# Proteins in the 40S ribosomal subunit fraction of human melanoma cells (rows 1–228 of 456)

Lysates of human melanoma cells were separated on sucrose gradients, which sort free 40S and 60S subunits, single 80S ribosomes and polysomes by size, and the 40S fraction was analysed. These are control cells. The study concerns LISR, a cancer-specific long non-coding RNA that is thought to change ribosome composition and drive an immune-suppressive translation program in melanoma.

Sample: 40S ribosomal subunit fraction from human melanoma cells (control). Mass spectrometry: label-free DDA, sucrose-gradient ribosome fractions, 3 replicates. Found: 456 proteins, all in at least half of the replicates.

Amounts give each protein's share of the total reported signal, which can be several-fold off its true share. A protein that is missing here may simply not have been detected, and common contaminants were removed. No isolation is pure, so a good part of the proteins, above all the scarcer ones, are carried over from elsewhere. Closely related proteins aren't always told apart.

| gene | description | share (%) | found in |
| --- | --- | --- | --- |
| RACK1 | Small ribosomal subunit protein RACK1 | 4.4 | 3/3 |
| RPSA/RPSA2 | Small ribosomal subunit protein uS2 | 4.3 | 3/3 |
| RPS4X | Small ribosomal subunit protein eS4, X isoform | 4.3 | 3/3 |
| RPS3 | Small ribosomal subunit protein uS3 | 3.3 | 3/3 |
| NCL | Nucleolin | 2.8 | 3/3 |
| PHB2 | Prohibitin-2 | 2.8 | 3/3 |
| RPS3A | Small ribosomal subunit protein eS1 | 2.3 | 3/3 |
| RPLP0/RPLP0P6 | Large ribosomal subunit protein uL10 | 2.1 | 3/3 |
| RPL11 | Large ribosomal subunit protein uL5 | 2 | 3/3 |
| ACTG1 | Actin, cytoplasmic 2 | 1.9 | 3/3 |
| PHB1 | Prohibitin 1 | 1.7 | 3/3 |
| RPS14 | Small ribosomal subunit protein uS11 | 1.6 | 3/3 |
| DLAT | Dihydrolipoyllysine-residue acetyltransferase component of pyruvate dehydrogenase complex, mitochondrial | 1.5 | 3/3 |
| RPL8 | Large ribosomal subunit protein uL2 | 1.4 | 3/3 |
| ATP5F1A | ATP synthase F(1) complex subunit alpha, mitochondrial | 1.2 | 3/3 |
| RPS11 | Small ribosomal subunit protein uS17 | 1.1 | 3/3 |
| RPS5 | Small ribosomal subunit protein uS7 | 1.1 | 3/3 |
| RPS7 | Small ribosomal subunit protein eS7 | 0.92 | 3/3 |
| MVP | Major vault protein | 0.88 | 3/3 |
| RPS2 | Small ribosomal subunit protein uS5 | 0.82 | 3/3 |
| RPS15A | Small ribosomal subunit protein uS8 | 0.8 | 3/3 |
| RPL4 | Large ribosomal subunit protein uL4 | 0.76 | 3/3 |
| RPL10A | Large ribosomal subunit protein uL1 | 0.7 | 3/3 |
| CKAP4 | Cytoskeleton-associated protein 4 | 0.68 | 3/3 |
| SLC25A5 | ADP/ATP translocase 2 | 0.65 | 3/3 |
| HSPA8 | Heat shock cognate 71 kDa protein | 0.64 | 3/3 |
| EIF6 | Eukaryotic translation initiation factor 6 | 0.6 | 3/3 |
| UBC | Polyubiquitin-C | 0.59 | 3/3 |
| RPS9 | Small ribosomal subunit protein uS4 | 0.59 | 3/3 |
| ERLIN2 | Erlin-2 | 0.56 | 3/3 |
| ATP5F1B | ATP synthase F(1) complex subunit beta, mitochondrial | 0.56 | 3/3 |
| RPS16 | Small ribosomal subunit protein uS9 | 0.55 | 3/3 |
| VIM | Vimentin | 0.54 | 3/3 |
| TUBA1B | Tubulin alpha-1B chain | 0.52 | 3/3 |
| EIF2S1 | Eukaryotic translation initiation factor 2 subunit 1 | 0.52 | 3/3 |
| MRPL19 | Large ribosomal subunit protein bL19m | 0.51 | 3/3 |
| PSMC5 | 26S proteasome regulatory subunit 8 | 0.5 | 3/3 |
| RPL35A | Large ribosomal subunit protein eL33 | 0.5 | 3/3 |
| VCP | Transitional endoplasmic reticulum ATPase | 0.45 | 3/3 |
| PDHA1 | Pyruvate dehydrogenase E1 component subunit alpha, somatic form, mitochondrial | 0.44 | 3/3 |
| STOML2 | Stomatin-like protein 2, mitochondrial | 0.44 | 3/3 |
| CD44 | CD44 antigen | 0.43 | 3/3 |
| RPL7 | Large ribosomal subunit protein uL30 | 0.43 | 3/3 |
| RPS8 | Small ribosomal subunit protein eS8 | 0.4 | 3/3 |
| HNRNPM | Heterogeneous nuclear ribonucleoprotein M | 0.38 | 3/3 |
| PSMD1 | 26S proteasome non-ATPase regulatory subunit 1 | 0.38 | 3/3 |
| RPS18 | Small ribosomal subunit protein uS13 | 0.38 | 3/3 |
| RPL18A | Large ribosomal subunit protein eL20 | 0.38 | 3/3 |
| EIF3F | Eukaryotic translation initiation factor 3 subunit F | 0.37 | 3/3 |
| RPL14 | Large ribosomal subunit protein eL14 | 0.36 | 3/3 |
| MRPL39 | Large ribosomal subunit protein mL39 | 0.36 | 3/3 |
| VDAC1 | Non-selective voltage-gated ion channel VDAC1 | 0.34 | 3/3 |
| PDHB | Pyruvate dehydrogenase E1 component subunit beta, mitochondrial | 0.34 | 3/3 |
| RPS6 | Small ribosomal subunit protein eS6 | 0.34 | 3/3 |
| ITGA3 | Integrin alpha-3 | 0.34 | 3/3 |
| RPS20 | Small ribosomal subunit protein uS10 | 0.34 | 3/3 |
| DLST | Dihydrolipoyllysine-residue succinyltransferase component of 2-oxoglutarate dehydrogenase complex, mitochondrial | 0.34 | 3/3 |
| RPL12 | Large ribosomal subunit protein uL11 | 0.33 | 3/3 |
| RPL28 | Large ribosomal subunit protein eL28 | 0.33 | 3/3 |
| RPN1 | Dolichyl-diphosphooligosaccharide--protein glycosyltransferase subunit 1 | 0.33 | 3/3 |
| PSMC2 | 26S proteasome regulatory subunit 7 | 0.32 | 3/3 |
| PRPF19 | Pre-mRNA-processing factor 19 | 0.32 | 3/3 |
| LGALS3BP | Galectin-3-binding protein | 0.31 | 3/3 |
| RPL5 | Large ribosomal subunit protein uL18 | 0.31 | 3/3 |
| ATP5F1C | ATP synthase F(1) complex subunit gamma, mitochondrial | 0.31 | 3/3 |
| TPP2 | Tripeptidyl-peptidase 2 | 0.31 | 3/3 |
| PDHX | Pyruvate dehydrogenase protein X component, mitochondrial | 0.3 | 3/3 |
| RUVBL2 | RuvB-like 2 | 0.3 | 3/3 |
| RPL13A/RPL13AP3 | Large ribosomal subunit protein uL13 | 0.29 | 3/3 |
| PSMA3 | Proteasome subunit alpha type-3 | 0.29 | 3/3 |
| PSMB7 | Proteasome subunit beta type-7 | 0.29 | 3/3 |
| RPL9 | Large ribosomal subunit protein uL6 | 0.29 | 3/3 |
| PSMD2 | 26S proteasome non-ATPase regulatory subunit 2 | 0.29 | 3/3 |
| ERLIN1 | Erlin-1 | 0.28 | 3/3 |
| RPL15 | Large ribosomal subunit protein eL15 | 0.28 | 3/3 |
| UQCRC1 | Cytochrome b-c1 complex subunit 1, mitochondrial | 0.28 | 3/3 |
| RPL3 | Large ribosomal subunit protein uL3 | 0.28 | 3/3 |
| RPS13 | Small ribosomal subunit protein uS15 | 0.28 | 3/3 |
| HSPA5 | Endoplasmic reticulum chaperone BiP | 0.27 | 3/3 |
| UQCRC2 | Cytochrome b-c1 complex subunit 2, mitochondrial | 0.27 | 3/3 |
| RPL17 | Large ribosomal subunit protein uL22 | 0.26 | 2/3 |
| PSMB4 | Proteasome subunit beta type-4 | 0.26 | 3/3 |
| FTL | Ferritin light chain | 0.26 | 3/3 |
| PSMC1 | 26S proteasome regulatory subunit 4 | 0.25 | 3/3 |
| EEF2 | Elongation factor 2 | 0.25 | 3/3 |
| MRPL21 | Large ribosomal subunit protein bL21m | 0.25 | 3/3 |
| RPS27 | Small ribosomal subunit protein eS27 | 0.25 | 3/3 |
| PSMC6 | 26S proteasome regulatory subunit 10B | 0.24 | 3/3 |
| VDAC2 | Non-selective voltage-gated ion channel VDAC2 | 0.24 | 3/3 |
| ATP5PB | ATP synthase peripheral stalk subunit b, mitochondrial | 0.24 | 2/3 |
| IMMT | MICOS complex subunit MIC60 | 0.24 | 3/3 |
| RPS23 | Small ribosomal subunit protein uS12 | 0.23 | 2/3 |
| RPS19 | Small ribosomal subunit protein eS19 | 0.23 | 3/3 |
| GNB2 | Guanine nucleotide-binding protein G(I)/G(S)/G(T) subunit beta-2 | 0.23 | 3/3 |
| IGF2BP3 | Insulin-like growth factor 2 mRNA-binding protein 3 | 0.23 | 3/3 |
| SDCBP | Syntenin-1 | 0.21 | 3/3 |
| CAV1 | Caveolin-1 | 0.21 | 3/3 |
| PSMD13 | 26S proteasome non-ATPase regulatory subunit 13 | 0.21 | 3/3 |
| MRPL37 | Large ribosomal subunit protein mL37 | 0.21 | 3/3 |
| RPL22 | Large ribosomal subunit protein eL22 | 0.21 | 3/3 |
| PSMB6 | Proteasome subunit beta type-6 | 0.2 | 2/3 |
| RPL10 | Ribosomal protein L10 | 0.2 | 3/3 |
| RPS21 | Small ribosomal subunit protein eS21 | 0.2 | 3/3 |
| MYOF | Myoferlin | 0.19 | 3/3 |
| PSMA5 | Proteasome subunit alpha type-5 | 0.19 | 3/3 |
| PSMC4 | 26S proteasome regulatory subunit 6B | 0.18 | 3/3 |
| EIF3H | Eukaryotic translation initiation factor 3 subunit H | 0.18 | 3/3 |
| PSMD11 | 26S proteasome non-ATPase regulatory subunit 11 | 0.18 | 3/3 |
| PSMA6 | Proteasome subunit alpha type-6 | 0.18 | 2/3 |
| ITGB1 | Integrin beta-1 | 0.18 | 3/3 |
| DARS1 | Aspartate--tRNA ligase, cytoplasmic | 0.18 | 3/3 |
| PSMA1 | Proteasome subunit alpha type-1 | 0.18 | 3/3 |
| PSMD6 | 26S proteasome non-ATPase regulatory subunit 6 | 0.18 | 3/3 |
| PSMD3 | 26S proteasome non-ATPase regulatory subunit 3 | 0.18 | 3/3 |
| ATP1A1 | Sodium/potassium-transporting ATPase subunit alpha-1 | 0.18 | 3/3 |
| MRPS30 | Large ribosomal subunit protein mL65 | 0.18 | 3/3 |
| OGDH | 2-oxoglutarate dehydrogenase complex component E1 | 0.18 | 3/3 |
| PSMB5 | Proteasome subunit beta type-5 | 0.18 | 3/3 |
| RPL27A | Large ribosomal subunit protein uL15 | 0.18 | 2/3 |
| SQSTM1 | Sequestosome-1 | 0.17 | 3/3 |
| EIF3E | Eukaryotic translation initiation factor 3 subunit E | 0.17 | 3/3 |
| FTH1 | Ferritin heavy chain | 0.17 | 3/3 |
| MRPL38 | Large ribosomal subunit protein mL38 | 0.17 | 3/3 |
| PSMB1 | Proteasome subunit beta type-1 | 0.17 | 3/3 |
| GAPDH | Glyceraldehyde-3-phosphate dehydrogenase | 0.17 | 3/3 |
| PSMD14 | 26S proteasome non-ATPase regulatory subunit 14 | 0.17 | 3/3 |
| EIF3L | Eukaryotic translation initiation factor 3 subunit L | 0.17 | 3/3 |
| PSMA7 | Proteasome subunit alpha type-7 | 0.17 | 3/3 |
| MRPS22 | Small ribosomal subunit protein mS22 | 0.17 | 3/3 |
| TRIM28 | Transcription intermediary factor 1-beta | 0.17 | 3/3 |
| RPN2 | Dolichyl-diphosphooligosaccharide--protein glycosyltransferase subunit 2 | 0.17 | 3/3 |
| MRPL3 | Large ribosomal subunit protein uL3m | 0.16 | 3/3 |
| EIF3G | Eukaryotic translation initiation factor 3 subunit G | 0.16 | 3/3 |
| TUBB | Tubulin beta chain | 0.16 | 3/3 |
| LRPPRC | Leucine-rich PPR motif-containing protein, mitochondrial | 0.16 | 3/3 |
| TUBB4B/TUBB4A | Tubulin beta-4B chain | 0.16 | 3/3 |
| GOLGA3 | Golgin subfamily A member 3 | 0.16 | 3/3 |
| MRPL24 | Large ribosomal subunit protein uL24m | 0.16 | 3/3 |
| PSMD7 | 26S proteasome non-ATPase regulatory subunit 7 | 0.15 | 3/3 |
| RPLP2 | Large ribosomal subunit protein P2 | 0.15 | 3/3 |
| DAD1 | Dolichyl-diphosphooligosaccharide--protein glycosyltransferase subunit DAD1 | 0.15 | 3/3 |
| RARS1 | Arginine--tRNA ligase, cytoplasmic | 0.15 | 3/3 |
| IGF2BP1 | Insulin-like growth factor 2 mRNA-binding protein 1 | 0.15 | 3/3 |
| RPS12 | Small ribosomal subunit protein eS12 | 0.15 | 2/3 |
| RPL23A | Large ribosomal subunit protein uL23 | 0.14 | 3/3 |
| RPL23 | Large ribosomal subunit protein uL14 | 0.14 | 2/3 |
| EIF3A | Eukaryotic translation initiation factor 3 subunit A | 0.14 | 3/3 |
| BST2 | Bone marrow stromal antigen 2 | 0.14 | 2/3 |
| EPRS1 | Bifunctional glutamate/proline--tRNA ligase | 0.14 | 3/3 |
| RRBP1 | Ribosome-binding protein 1 | 0.14 | 3/3 |
| RFC4 | Replication factor C subunit 4 | 0.14 | 2/3 |
| MRPL1 | Large ribosomal subunit protein uL1m | 0.13 | 2/3 |
| MRPL45 | Large ribosomal subunit protein mL45 | 0.13 | 3/3 |
| CAVIN1 | Caveolae-associated protein 1 | 0.13 | 3/3 |
| PSMD8 | 26S proteasome non-ATPase regulatory subunit 8 | 0.13 | 3/3 |
| TFRC | Transferrin receptor protein 1 | 0.13 | 3/3 |
| CLTC | Clathrin heavy chain 1 | 0.13 | 3/3 |
| CANX | Calnexin | 0.12 | 3/3 |
| YBX1 | Y-box-binding protein 1 | 0.12 | 3/3 |
| ATP6V0D1 | V-type proton ATPase subunit d 1 | 0.12 | 3/3 |
| DLD | Dihydrolipoyl dehydrogenase, mitochondrial | 0.12 | 3/3 |
| SEC61A1 | Protein transport protein Sec61 subunit alpha isoform 1 | 0.12 | 3/3 |
| ATP5F1D | ATP synthase F(1) complex subunit delta, mitochondrial | 0.12 | 2/3 |
| PSMA2 | Proteasome subunit alpha type-2 | 0.12 | 2/3 |
| STOM | Stomatin | 0.12 | 3/3 |
| RPL30 | Large ribosomal subunit protein eL30 | 0.12 | 3/3 |
| PABPC1 | Polyadenylate-binding protein 1 | 0.12 | 3/3 |
| PSMA4 | Proteasome subunit alpha type-4 | 0.12 | 2/3 |
| PSMD12 | 26S proteasome non-ATPase regulatory subunit 12 | 0.11 | 3/3 |
| MRPL44 | Large ribosomal subunit protein mL44 | 0.11 | 3/3 |
| DDX5 | Probable ATP-dependent RNA helicase DDX5 | 0.11 | 3/3 |
| HADHB | Trifunctional enzyme subunit beta, mitochondrial | 0.11 | 3/3 |
| EIF2S3/EIF2S3B | Eukaryotic translation initiation factor 2 subunit 3 | 0.11 | 3/3 |
| EIF3B | Eukaryotic translation initiation factor 3 subunit B | 0.11 | 2/3 |
| ATP5PO | ATP synthase peripheral stalk subunit OSCP, mitochondrial | 0.11 | 3/3 |
| PSMB2 | Proteasome subunit beta type-2 | 0.11 | 3/3 |
| HSPD1 | 60 kDa heat shock protein, mitochondrial | 0.11 | 3/3 |
| RPS28 | Small ribosomal subunit protein eS28 | 0.11 | 3/3 |
| GNAI2 | Guanine nucleotide-binding protein G(i) subunit alpha-2 | 0.11 | 3/3 |
| SPANXC/SPANXD | Sperm protein associated with the nucleus on the X chromosome C | 0.11 | 3/3 |
| PRDX1 | Peroxiredoxin-1 | 0.11 | 3/3 |
| RAB7A | Ras-related protein Rab-7a | 0.1 | 2/3 |
| BAG2 | BAG family molecular chaperone regulator 2 | 0.1 | 3/3 |
| EIF3D | Eukaryotic translation initiation factor 3 subunit D | 0.1 | 2/3 |
| RPL18 | Large ribosomal subunit protein eL18 | 0.1 | 3/3 |
| EMD | Emerin | 0.1 | 3/3 |
| RAB11B/RAB11A | Ras-related protein Rab-11B | 0.1 | 2/3 |
| RPL31 | Large ribosomal subunit protein eL31 | 0.1 | 3/3 |
| RAB21 | Ras-related protein Rab-21 | 0.1 | 2/3 |
| TSR1 | Pre-rRNA-processing protein TSR1 homolog | 0.1 | 3/3 |
| MT-CO2 | Cytochrome c oxidase subunit 2 | 0.099 | 2/3 |
| KARS1 | Lysine--tRNA ligase | 0.097 | 3/3 |
| EEF1A1P5/EEF1A1/EEF1A2 | Putative elongation factor 1-alpha-like 3 | 0.097 | 3/3 |
| CAD | Multifunctional protein CAD | 0.097 | 3/3 |
| EIF3C/EIF3CL | Eukaryotic translation initiation factor 3 subunit C | 0.096 | 3/3 |
| NDUFS3 | NADH dehydrogenase [ubiquinone] iron-sulfur protein 3, mitochondrial | 0.096 | 3/3 |
| MRPL13 | Large ribosomal subunit protein uL13m | 0.096 | 3/3 |
| RPS25 | Small ribosomal subunit protein eS25 | 0.095 | 2/3 |
| ALDH16A1 | Aldehyde dehydrogenase family 16 member A1 | 0.095 | 3/3 |
| UQCRFS1/UQCRFS1P1 | Cytochrome b-c1 complex subunit Rieske, mitochondrial | 0.094 | 2/3 |
| HADHA | Trifunctional enzyme subunit alpha, mitochondrial | 0.094 | 3/3 |
| MRPL4 | Large ribosomal subunit protein uL4m | 0.094 | 3/3 |
| SRSF6 | Serine/arginine-rich splicing factor 6 | 0.093 | 2/3 |
| ITGA2 | Integrin alpha-2 | 0.093 | 2/3 |
| MALSU1 | Mitochondrial assembly of ribosomal large subunit protein 1 | 0.093 | 3/3 |
| SEC22B | Vesicle-trafficking protein SEC22b | 0.093 | 2/3 |
| BCAP31 | B-cell receptor-associated protein 31 | 0.091 | 2/3 |
| HNRNPU | Heterogeneous nuclear ribonucleoprotein U | 0.091 | 3/3 |
| DDOST | Dolichyl-diphosphooligosaccharide--protein glycosyltransferase 48 kDa subunit | 0.089 | 3/3 |
| PGAM5 | Serine/threonine-protein phosphatase PGAM5, mitochondrial | 0.089 | 3/3 |
| YWHAZ | 14-3-3 protein zeta/delta | 0.089 | 3/3 |
| PODXL | Podocalyxin | 0.089 | 2/3 |
| DAP3 | Small ribosomal subunit protein mS29 | 0.088 | 3/3 |
| ATAD3A | ATPase family AAA domain-containing protein 3A | 0.087 | 3/3 |
| EXOSC4 | Exosome complex component RRP41 | 0.087 | 2/3 |
| PRKDC | DNA-dependent protein kinase catalytic subunit | 0.085 | 3/3 |
| ILF3 | Interleukin enhancer-binding factor 3 | 0.083 | 3/3 |
| MRPL9 | Large ribosomal subunit protein bL9m | 0.082 | 3/3 |
| ILF2 | Interleukin enhancer-binding factor 2 | 0.082 | 3/3 |
| PSMB3 | Proteasome subunit beta type-3 | 0.081 | 2/3 |
| DDX3X | ATP-dependent RNA helicase DDX3X | 0.081 | 3/3 |
| TMEM43 | Transmembrane protein 43 | 0.08 | 2/3 |
| NDUFS1 | NADH-ubiquinone oxidoreductase 75 kDa subunit, mitochondrial | 0.079 | 3/3 |
| RPL19 | Large ribosomal subunit protein eL19 | 0.079 | 2/3 |
| KTN1 | Kinectin | 0.078 | 3/3 |
| TMED10 | Transmembrane emp24 domain-containing protein 10 | 0.078 | 2/3 |
| EIF3I | Eukaryotic translation initiation factor 3 subunit I | 0.077 | 2/3 |
| RAB1B | Ras-related protein Rab-1B | 0.077 | 2/3 |

Small-subunit proteins such as RACK1, uS2, eS4 and uS3 lead the list, as expected for this fraction. Some large-subunit proteins (uL10, uL5, uL2) and mitochondrial proteins such as the prohibitins, DLAT and ATP synthase subunits are also prominent. Gradient fractions are not pure, and these likely come from neighbouring fractions or membrane complexes of similar size.